== Vitis vinifera VIT_19s0015g01400, DNA damage-inducible protein 1 ==

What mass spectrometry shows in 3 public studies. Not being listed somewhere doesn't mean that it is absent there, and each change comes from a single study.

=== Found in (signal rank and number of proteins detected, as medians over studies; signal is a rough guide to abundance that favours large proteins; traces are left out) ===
• berry skin — #440 of 1000 (1 study)
• berry skin (Vitis vinifera with Vitis berlandieri with Vitis riparia) — #520 of 1000 (1 study)
• leaf petiole (Vitis vinifera with Grapevine red blotch virus) — #1400 of 4000 (1 study)
• young leaf (Vitis vinifera with Grapevine red blotch virus) — #1200 of 2400 (1 study)
• young leaf — #1400 of 2400 (1 study)
• leaf petiole — #2000 of 3900 (1 study)
• leaf — #1700 of 2900 (1 study)
• leaf (Vitis vinifera with Grapevine red blotch virus) — #1900 of 3000 (1 study)

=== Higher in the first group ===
• berry mesocarp of Niagara Rosada grapevine | post-veraison vs veraison | 1.6× (n=3)